# ARHGAP29 Rho GTPase-activating protein 29, Homo sapiens (entries 1 to 287 of 574)

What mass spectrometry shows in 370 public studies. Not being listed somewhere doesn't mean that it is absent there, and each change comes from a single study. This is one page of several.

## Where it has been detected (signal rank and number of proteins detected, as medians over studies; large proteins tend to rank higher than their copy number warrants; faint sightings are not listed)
• renal proximal tubular epithelial cells (Homo sapiens with BK polyomavirus)	rank 380 of 7500 (1 study)
• renal proximal tubular epithelial cells	rank 410 of 7500 (1 study)
• tonsil	rank 380 of 5000 (1 study)
• LM2 cells	rank 520 of 7400 (1 study)
• kidney tubular epithelial cells	rank 630 of 9200 (1 study)
• SCaBER cells	rank 530 of 5400 (1 study)
• low-grade serous ovarian cancer cells	rank 430 of 3400 (1 study)
• MDA-MB-231-LM2 cells	rank 620 of 5600 (1 study)
• mesangial cells	rank 690 of 6800 (1 study)
• iPSC-derived astrocytes (Homo sapiens with JC polyomavirus)	rank 810 of 7600 (1 study)
• Panc 10.05 cells	rank 730 of 5500 (1 study)
• SW1710 cells	rank 520 of 2500 (1 study)
• giant cell tumor of bone cells	rank 960 of 7000 (1 study)
• 1BR3-hTERT cells	rank 990 of 7400 (1 study)
• dermal microvascular endothelial cells	rank 950 of 6700 (2 studies, 590 to 1300)
• SNU-423 cells	rank 960 of 6600 (1 study)
• 1321N1 cells	rank 1300 of 11000 (1 study)
• foreskin fibroblasts	rank 1100 of 7200 (1 study)
• HaCaT cells (Homo sapiens with Human alphaherpesvirus 1)	rank 980 of 5800 (1 study)
• PC-3 cells	rank 1100 of 6600 (8 studies, middle half 980 to 1300)
• urothelial cells	rank 1100 of 7500 (1 study)
• HUVEC-CS cells	rank 1000 of 5900 (1 study)
• urothelial cells (Homo sapiens with BK polyomavirus)	rank 1200 of 7500 (1 study)
• SQ20B cells	rank 810 of 3200 (1 study)
• hTERT RPE-1 cells	rank 1300 of 7100 (3 studies, 390 to 2300)
• endothelial cells	rank 990 of 4300 (1 study)
• fibroblasts (Homo sapiens with Murine respirovirus)	rank 1300 of 7300 (1 study)
• NIH:OVCAR-3 cells	rank 1100 of 4900 (1 study)
• luminal progenitor cells	rank 1200 of 5800 (1 study)
• SKOV3-IP1 cells	rank 1300 of 6300 (1 study)
• low-grade serous ovarian carcinoma cell lines	rank 1200 of 5500 (1 study)
• ES-2 cells	rank 1200 of 4800 (1 study)
• PC-3 and PC-3M cells	rank 870 of 2600 (1 study)
• bone marrow mesenchymal stem cells	rank 1400 of 7100 (1 study)
• GAMG cells	rank 1400 of 7000 (2 studies, 1200 to 1600)
• A-498 cells	rank 1300 of 5300 (2 studies, 1100 to 1500)
• EGI-1 cells	rank 1300 of 5800 (1 study)
• OVCAR-3 cells	rank 1500 of 7300 (3 studies, 1100 to 3400)
• osteosarcoma cells	rank 1500 of 7100 (1 study)
• mesenchymal stem cells	rank 1600 of 6900 (2 studies, 1400 to 1700)
• OECM-1 cells	rank 1500 of 6700 (1 study)
• CHME3 cells	rank 1200 of 3800 (1 study)
• HFFF-TERT fibroblasts (Homo sapiens with human cytomegalovirus)	rank 1500 of 5800 (1 study)
• HMC3 cells	rank 1700 of 8200 (1 study)
• HT-1080 cells	rank 1800 of 8200 (3 studies, 720 to 1800)
• colon cancer cells	rank 1600 of 6100 (1 study)
• NCI-H1568 cells	rank 1700 of 7200 (1 study)
• dermal lymphatic endothelial cells	rank 1400 of 4600 (1 study)
• blood outgrowth endothelial cells	rank 1900 of 8300 (1 study)
• HPAC cells	rank 1600 of 6100 (1 study)
• HK-2 cells (Homo sapiens with Severe acute respiratory syndrome coronavirus 2)	rank 1400 of 4300 (1 study)
• LNCaP AI cells	rank 1700 of 6700 (1 study)
• MDA-MB-468 cells	rank 1700 of 6200 (4 studies, 780 to 1800)
• SK-OV-3 cells	rank 1500 of 4800 (3 studies, 850 to 1800)
• HCT116 cells	rank 1700 of 5800 (27 studies, middle half 1200 to 2400)
• BT-20 cells	rank 2000 of 8100 (1 study)
• RPTEC/TERT1 cells	rank 1300 of 3300 (2 studies, 1200 to 1400)
• ARPE-19 cells	rank 2000 of 8300 (1 study)
• HaCaT cells	rank 2100 of 8400 (3 studies, 840 to 3800)
• RERF-LC-KJ cells	rank 1300 of 3300 (1 study)
• BeWo b30 cells	rank 1500 of 4000 (1 study)
• KURAMOCHI cells	rank 1600 of 5100 (1 study)
• HFFF-TERT fibroblasts	rank 1900 of 6900 (2 studies, 1700 to 2100)
• cardiac endothelial cells	rank 2100 of 8400 (1 study)
• glioma stem cells	rank 2000 of 7000 (3 studies, 1500 to 6500)
• TIG-3 cells	rank 1900 of 6700 (1 study)
• SUIT-2 cells	rank 1100 of 2100 (1 study)
• umbilical vein endothelial cells	rank 1800 of 5900 (3 studies, 1300 to 2700)
• meibomian gland carcinoma cells	rank 1500 of 3800 (1 study)
• bone marrow mesenchymal stromal cells	rank 1800 of 5800 (1 study)
• MDA-MB-231 cells	rank 1700 of 4700 (30 studies, middle half 1300 to 2300)
• A549 cells (Homo sapiens with Simian adenovirus Y25 with Severe acute respiratory syndrome coronavirus 2)	rank 1900 of 6400 (1 study)
• T24 cells	rank 1800 of 5700 (3 studies, 470 to 1900)
• stratum corneum	rank 1500 of 3500 (1 study)
• VCaP cells	rank 2100 of 7100 (1 study)
• OVCAR-8 cells	rank 2000 of 6300 (2 studies, 1500 to 2500)
• HFFF-TERT fibroblasts (Homo sapiens with Vaccinia virus)	rank 2100 of 6900 (2 studies, 2000 to 2100)
• pericytes	rank 2000 of 6500 (1 study)
• PSN1 cells	rank 2400 of 8900 (1 study)
• glioblastoma cells	rank 2400 of 8700 (2 studies, 1100 to 3700)
• SCC61 cells	rank 1500 of 3300 (1 study)
• kidney endothelial cells	rank 2400 of 8500 (1 study)
• keratinocytes	rank 1800 of 4600 (2 studies, 1300 to 2200)
• U251 cells	rank 2100 of 6600 (2 studies, 1600 to 2600)
• cervical squamous cell carcinoma cells	rank 2100 of 6300 (1 study)
• tumor pericytes	rank 2000 of 5600 (1 study)
• lung endothelial cells	rank 2400 of 8500 (1 study)
• brain microvascular endothelial cells	rank 1800 of 4900 (5 studies, 1500 to 2100)
• podocytes	rank 1400 of 2700 (2 studies, 1300 to 1400)
• brain endothelial cells	rank 2500 of 8500 (1 study)
• pancreatic stellate cells	rank 1800 of 4200 (1 study)
• Hs 578T cells	rank 2000 of 5600 (2 studies, 1700 to 2400)
• EA.hy926 cells	rank 2400 of 7900 (2 studies, 2200 to 2600)
• 786-O cells	rank 1100 of 1600 (1 study)
• liver sinusoidal endothelial cells	rank 2300 of 6800 (1 study)
• aortic endothelial cells	rank 2200 of 6100 (2 studies, 1900 to 2500)
• A1847 cells	rank 1900 of 4400 (1 study)
• BJ-5ta cells	rank 2300 of 6400 (1 study)
• A549-ACE2 cells (Homo sapiens with Severe acute respiratory syndrome-related coronavirus)	rank 2100 of 5700 (1 study)
• SW1990 cells	rank 2400 of 7000 (1 study)
• Hep3B2.1-7 cells	rank 2300 of 6600 (1 study)
• Panc-1 cells	rank 2300 of 6200 (6 studies, 830 to 3300)
• HUVEC	rank 2300 of 6500 (5 studies, 1500 to 2800)
• HFFF2 cells	rank 2400 of 6700 (1 study)
• stem cell-derived islets	rank 2000 of 4700 (1 study)
• MCF7 cells	rank 2400 of 6700 (6 studies, 1100 to 3700)
• RPE1 cells	rank 2000 of 4600 (3 studies, 1300 to 2200)
• endothelial colony forming cells	rank 2700 of 8300 (1 study)
• pericytes (Homo sapiens with Human immunodeficiency virus 1 with Severe acute respiratory syndrome coronavirus 2)	rank 2400 of 6500 (1 study)
• liver endothelial cells	rank 2700 of 8400 (1 study)
• proximal tubular epithelial cells	rank 2400 of 6400 (1 study)
• coronary artery smooth muscle cells	rank 1900 of 4000 (1 study)
• U2OS cells	rank 2400 of 6700 (12 studies, middle half 1700 to 2700)
• osteoblasts	rank 2500 of 7100 (1 study)
• pericytes (Homo sapiens with Severe acute respiratory syndrome coronavirus 2)	rank 2400 of 6500 (1 study)
• JHOC-5 cells	rank 2500 of 6900 (2 studies, 1300 to 3600)
• RKO cells	rank 1900 of 3900 (4 studies, 470 to 4000)
• AC16 cells (Homo sapiens with Severe acute respiratory syndrome coronavirus 2)	rank 2000 of 4400 (1 study)
• amniotic fluid cells	rank 1600 of 2700 (1 study)
• LX-2 cells	rank 2600 of 7300 (2 studies, 2400 to 2800)
• lung microvascular endothelial cells	rank 2100 of 4600 (1 study)
• SW480 cells	rank 2600 of 7200 (2 studies, 1100 to 4200)
• AsPC-1 cells	rank 2600 of 6700 (1 study)
• neuroepithelial stem cells	rank 1800 of 3200 (1 study)
• cancer cell lines	rank 2600 of 6600 (1 study)
• MFM223 and MDA-MB-231 cells	rank 2700 of 6900 (1 study)
• placenta barrier model	rank 2700 of 7000 (1 study)
• A549 cells (Homo sapiens with Influenza A virus)	rank 3000 of 8600 (1 study)
• AC16 cells	rank 2600 of 6500 (2 studies, 2500 to 2800)
• A431 cells	rank 2900 of 8000 (2 studies, 2800 to 3000)
• BJ fibroblasts	rank 1600 of 2500 (1 study)
• skin fibroblasts	rank 2100 of 4100 (5 studies, 1600 to 2800)
• N/TERT keratinocytes	rank 2300 of 4700 (1 study)
• Caki-2 cells	rank 1900 of 3300 (1 study)
• glioblastoma stem cells	rank 2000 of 3400 (1 study)
• DU145 cells	rank 2600 of 6200 (2 studies, 2300 to 3000)
• colon organoids	rank 2900 of 7500 (1 study)
• HFFF-TERT fibroblasts (Homo sapiens with Human betaherpesvirus 5)	rank 2800 of 7000 (2 studies, 2600 to 3100)
• colon goblet cells	rank 2800 of 6800 (1 study)
• articular chondrocytes	rank 2900 of 7200 (1 study)
• Caki-1 cells	rank 2000 of 3400 (1 study)
• Tig120 fibroblasts	rank 2000 of 3500 (1 study)
• DLD-1 cells	rank 3100 of 8100 (2 studies, 2300 to 3900)
• KGN cells	rank 2300 of 4200 (2 studies, 1900 to 2600)
• ACHN cells	rank 2100 of 3400 (1 study)
• SNU-387 cells	rank 2800 of 6300 (2 studies, 2300 to 3300)
• OKF6/TERT1 cells	rank 2300 of 4100 (1 study)
• A549-ACE2 cells	rank 2800 of 6000 (2 studies, 2200 to 3400)
• HFF-1 cells	rank 2700 of 5400 (3 studies, 2400 to 4000)
• HT-29 cells	rank 3400 of 8300 (4 studies, 860 to 5000)
• LS180 cells	rank 3900 of 11000 (1 study)
• fibroblasts	rank 3200 of 7300 (3 studies, 1400 to 3300)
• coronary artery endothelial cells	rank 2600 of 4800 (2 studies, 2300 to 2900)
• N/TERT-1 keratinocytes	rank 3100 of 6900 (1 study)
• SK-BR-3 cells	rank 2900 of 5700 (2 studies, 2400 to 3300)
• A549-ACE2 cells (Homo sapiens with Severe acute respiratory syndrome coronavirus 2)	rank 3000 of 6000 (2 studies, 2300 to 3700)
• RCC4 cells	rank 3100 of 6300 (1 study)
• embryoid bodies	rank 3300 of 7200 (1 study)
• Ishikawa cells	rank 2900 of 5400 (2 studies, 2100 to 3600)
• MIA PaCa-2 cells	rank 3500 of 7700 (2 studies, 2400 to 4500)
• JSQ-3 cells	rank 2200 of 3300 (1 study)
• LPS141 cells	rank 3200 of 6600 (1 study)
• OE33 cells	rank 2900 of 5500 (1 study)
• pancreatic cancer cells	rank 3300 of 7000 (2 studies, 2700 to 4000)
• cultured breast cell line	rank 3300 of 6900 (1 study)
• SK-HEP-1 cells	rank 2400 of 3600 (1 study)
• HFF-1 cells (Homo sapiens with Human betaherpesvirus 5)	rank 2900 of 5100 (1 study)
• Huh1 cells	rank 3100 of 5900 (2 studies, 2300 to 3900)
• T47D cells	rank 3100 of 5600 (1 study)
• prostate cancer cells	rank 3800 of 8400 (2 studies, 1700 to 5800)
• NCI-H1975 cells	rank 3700 of 7900 (1 study)
• A431/CCKBR cells	rank 2500 of 3500 (1 study)
• DAOY cells	rank 3200 of 5900 (2 studies, 2900 to 3400)
• BLM cells	rank 3600 of 7700 (1 study)
• BT-549 cells	rank 3500 of 7200 (2 studies, 2200 to 4900)
• SH-SY5Y cells	rank 3900 of 9000 (2 studies, 1600 to 6300)
• synovial fibroblasts	rank 3200 of 6000 (1 study)
• SNU-C5 cells (Homo sapiens with Escherichia coli)	rank 4000 of 9100 (1 study)
• mammary xenograft tumor (Homo sapiens with Mus musculus)	rank 3900 of 8300 (1 study)
• pancreatic duct-like organoids	rank 2700 of 3900 (1 study)
• H1299 cells	rank 3700 of 7500 (2 studies, 3600 to 3800)
• Huh7 cells	rank 3700 of 7400 (7 studies, 2100 to 5300)
• SUM159PT cells	rank 3200 of 5400 (2 studies, 2900 to 3500)
• bronchial epithelial cells (Homo sapiens with Severe acute respiratory syndrome coronavirus 2)	rank 3200 of 5400 (1 study)
• OV231 cells	rank 3700 of 7200 (1 study)
• SNU-C5 cells	rank 3900 of 8000 (1 study)
• KYSE-270 cells	rank 4000 of 8300 (1 study)
• HEK293T cells	rank 3500 of 6300 (5 studies, 2200 to 5600)
• lentoid bodies	rank 4200 of 8700 (1 study)
• HBEC3-KT cells	rank 3000 of 4600 (1 study)
• LNCaP cells	rank 3600 of 6300 (3 studies, 3300 to 4100)
• ovarian tumor	rank 4100 of 8100 (2 studies, 3200 to 5100)
• cancer-associated fibroblasts	rank 3700 of 6400 (1 study)
• fibroblasts (Homo sapiens with human cytomegalovirus)	rank 3800 of 6600 (1 study)
• Huh7 cells (Homo sapiens with MERS coronavirus)	rank 3800 of 6900 (1 study)
• bronchial epithelial cells (Homo sapiens with Severe acute respiratory syndrome-related coronavirus)	rank 3400 of 5400 (1 study)
• dermal fibroblasts	rank 3700 of 6200 (4 studies, 2900 to 4200)
• transplanted colon organoids	rank 3200 of 4700 (1 study)
• OVSAHO cells	rank 3300 of 5000 (1 study)
• SK-MEL-28 cells	rank 4900 of 11000 (1 study)
• ERα-CALUX cells	rank 3300 of 4700 (1 study)
• A549 cells	rank 4200 of 7700 (8 studies, middle half 3400 to 4800)
• iPSC-derived endothelial cells	rank 4000 of 6700 (1 study)
• BT-474 cells	rank 4300 of 7700 (2 studies, 2600 to 5900)
• HCCLM3 cells	rank 3700 of 5800 (1 study)
• valve interstitial cells	rank 4300 of 7600 (1 study)
• IGROV1 cells	rank 3500 of 5200 (1 study)
• HepG2 cells	rank 4500 of 8200 (3 studies, 1300 to 6600)
• bronchial epithelial cells	rank 3700 of 5500 (1 study)
• LS1034 cells	rank 4400 of 7900 (1 study)
• Huh7 cells (Homo sapiens with SARS coronavirus)	rank 4000 of 6500 (1 study)
• Caco-2 cells	rank 4200 of 7100 (2 studies, 3400 to 5000)
• OV81.2 cells	rank 4200 of 7200 (1 study)
• Calu-3 cells (Homo sapiens with Severe acute respiratory syndrome coronavirus 2)	rank 4300 of 7400 (3 studies, 880 to 4700)
• NCI-H2030 cells	rank 4000 of 6200 (1 study)
• EBC-1 cells	rank 4300 of 7100 (1 study)
• cholangiocytes	rank 4400 of 7500 (1 study)
• MCF10A cells	rank 4400 of 7300 (4 studies, 2200 to 4600)
• SK-MEL-147 cells	rank 4700 of 8000 (1 study)
• Calu-3 cells	rank 4500 of 7400 (2 studies, 4300 to 4800)
• prostate cancer organoids	rank 4400 of 7100 (1 study)
• HEK293 cells	rank 4800 of 8200 (8 studies, middle half 3000 to 5700)
• U-87 MG cells	rank 4600 of 7400 (1 study)
• cultured cancer cells	rank 4900 of 8300 (1 study)
• induced pluripotent stem cells	rank 4500 of 7200 (1 study)
• SU.86.86 cells	rank 4800 of 7900 (1 study)
• SW1463 cells	rank 5000 of 8600 (1 study)
• embryonic stem cells	rank 5100 of 9000 (1 study)
• NCI-H660 cells	rank 5300 of 9500 (1 study)
• PEO1 cells	rank 4300 of 6300 (1 study)
• lymphoma cell lines	rank 5200 of 9100 (1 study)
• HFFF2 cells (Homo sapiens with Human betaherpesvirus 5)	rank 4600 of 6800 (1 study)
• organotypic epidermis	rank 4700 of 6700 (1 study)
• head and neck squamous cell carcinoma tumor	rank 5500 of 9200 (1 study)
• Caco-2 cells (Homo sapiens with Severe acute respiratory syndrome coronavirus 2)	rank 5000 of 7400 (1 study)
• colorectal tumor	rank 6300 of 10000 (1 study)
• T-REx-293 cells	rank 6000 of 8900 (1 study)

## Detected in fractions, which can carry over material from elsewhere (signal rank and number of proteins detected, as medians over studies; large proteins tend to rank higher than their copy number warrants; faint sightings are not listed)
• fibroblasts, cytosol	rank 860 of 6100 (1 study)
• fibroblasts, cytosol (Homo sapiens with Murine respirovirus)	rank 860 of 5900 (1 study)
• fibroblasts, organelles	rank 1400 of 6700 (1 study)
• fibroblasts, organelles (Homo sapiens with Murine respirovirus)	rank 1400 of 6700 (1 study)

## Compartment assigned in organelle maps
• cytosol	U2OS cells, NCI-H1568 cells, SGBS preadipocytes

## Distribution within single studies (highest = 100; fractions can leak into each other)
• thyroid cancer cells 100, pleura cancer cell lines 61, kidney cancer cell lines 52, ovary cancer cell lines 39, down to haematopoietic and lymphoid cancer cell lines 7
• HCC1937 cells 100, HCC1954 cells 56, HCC70 cells 52, HCC1187 cells 47, down to MCF7 cells 16
• HCC38 cells 100, HCC1143 cells 49, BT-20 cells 47, MDA-MB-157 cells 38, down to MCF7 cells 16
• HCC1599 cells 100, MDA-MB-231 cells 95, HCC1937 cells 87, MDA-MB-468 cells 73, down to BT-549 cells 37
• liver sinusoidal endothelial cells 100
• foreskin fibroblasts 100, embryoid bodies 28, induced pluripotent stem cells 14
• HT-29 cells 100, induced pluripotent stem cells 11, RKO cells 10
• foreskin fibroblasts 100, embryoid bodies 56, embryonic stem cells 34
• embryoid bodies 100, foreskin fibroblasts 51, embryonic stem cells 26
• CCRF-CEM cells 100, NALM-16 cells 91, BE-13 cells 86, MOLT-3 cells 50, down to MOLT-16 cells 10
• KYSE-270 cells 100, SU.86.86 cells 51, TT cells 6
• HUVEC 100, iPSC-derived endothelial cells 25
• CAL-33 cells 100, SK-N-AS cells 21, HEK293T cells 13
• HCT116 cells 100, RPE1 cells 96, U2OS cells 60, HEK293T cells 14
• SNU-387 cells 100, HLF cells 76, HLE cells 75, PH5CH hepatocytes 32, down to HepG2 cells 5
• A431 cells 100, NCI-H1975 cells 59, BLM cells 57, NCI-H2030 cells 52, down to MCF7 cells 11
• Panc 10.05 cells 100, PANC-1 cells 69, HPAC cells 40, SW1990 cells 23, down to MIA PaCa-2 cells 5
• GAMG cells 100, U2OS cells 65, A549 cells 12, RKO cells 11, down to HepG2 cells 2
• SNU-387 cells 100, HLE cells 76, HLF cells 76, PH5CH-LTm cells 53, down to HepG2 cells 5
• NIH:OVCAR-3 cells 100, ES-2 cells 87, JHOC-5 cells 82, KURAMOCHI cells 67, down to CaOV3 cells 14
• fractions of HEK293T cells: whole 100, microsomes 81, REEP5-positive ER membrane vesicles 38
• fractions of MDA-MB-231 cells: motile vesicles 100, blebbisomes 77, small extracellular vesicles 66, large extracellular vesicles 35

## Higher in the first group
• BRAF inhibitor-resistant vs sensitive A375 cells [human A375 melanoma cells]: 14× (n=3)
• term vs second trimester gestation [extracellular vesicles isolated from human amniotic fluid]: quantified only in Term (n=6)
• SARS-CoV-2 infection vs mock, both vehicle-treated [primary normal human bronchial epithelial cells (NHBE) grown in culture]: 1.6× (n=6)
• embryoid bodies vs iPSCs [embryoid bodies differentiated from human hi12 iPSCs vs human hi12 induced pluripotent stem cells]: 1.9× (n=3)
• embryoid body differentiation vs undifferentiated stem cells [embryoid bodies differentiated from human H9 embryonic stem cells vs human H9 embryonic stem cells]: 1.6× (n=3)
• embryoid body differentiation vs undifferentiated stem cells [embryoid bodies differentiated from human HS980 embryonic stem cells vs human HS980 embryonic stem cells]: 3.8× (n=3)
• chloroquine vs untreated [human Hap1 cells]: 2.2× (n=2)
• gefitinib-resistant HCC827/GR vs parental HCC827 [human HCC827 lung adenocarcinoma cells]: 1.9× (n=3)
• BRG1 knockout after 8 months vs early time point [human HCT116 colorectal cancer cells]: 2.3× (n=2)
• NCGC-6782 (1 µM, 24 h) vs DMSO [human HT-1080 cells]: 2.4× (n=4)
• iPSC-derived endothelial cells (day 21) vs undifferentiated iPSCs [human iPSC-derived endothelial cells vs human induced pluripotent stem cells]: quantified only in iEC (n=3)
• day 4 of differentiation vs day 0 iPSCs [human Ff-I01 iPSCs differentiated into hepatocyte-like cells in 2D culture]: 3.9× (n=2)
• day 7 of differentiation vs day 0 iPSCs [human Ff-I01 iPSCs differentiated into hepatocyte-like cells in 2D culture]: 2× (n=3)
• day 9 of differentiation vs day 0 iPSCs [human Ff-I01 iPSCs differentiated into hepatocyte-like cells in 2D culture]: 2.9× (n=3)
• day 11 of differentiation vs day 0 iPSCs [human Ff-I01 iPSCs differentiated into hepatocyte-like cells in 2D culture]: 4.7× (n=3); this study has 3 more such comparisons
• 10 nM R1881 vs ethanol vehicle [human LNCaP cells grown in charcoal-stripped serum medium]: quantified only in R1881 (n=3)
• MDA-MB-231 triple-negative breast cancer cells vs non-tumorigenic MCF-10A cells [human MDA-MB-231 breast cancer cells vs human MCF-10A breast epithelial cells]: 6.9× (n=9)
• radioresistant OE33R vs parental radiosensitive OE33P [human OE33 oesophageal adenocarcinoma cells]: 1.6× (n=4)
• triciribine (24 h) vs DMSO (24 h) [human P12-ICHIKAWA T-cell acute lymphoblastic leukemia cells]: 1.4× (n=4)
• day 59 duct-like organoids vs day 13 pancreatic progenitors [pancreatic cells differentiated in vitro from human embryonic stem cell line HUES8]: 1.5× (n=3)
• PC3 prostate cancer cells vs benign RWPE-1 cells, both in MEM [human PC3 prostate cancer cells vs human RWPE-1 benign prostate epithelial cells]: 15× (n=3)
• 12 h after enzymatic dissociation vs undissociated monolayer [human induced pluripotent stem cell-derived retinal pigment epithelium monolayers]: 1.5× (n=3)
• 48 h after enzymatic dissociation vs undissociated monolayer [human induced pluripotent stem cell-derived retinal pigment epithelium monolayers]: 1.5× (n=3)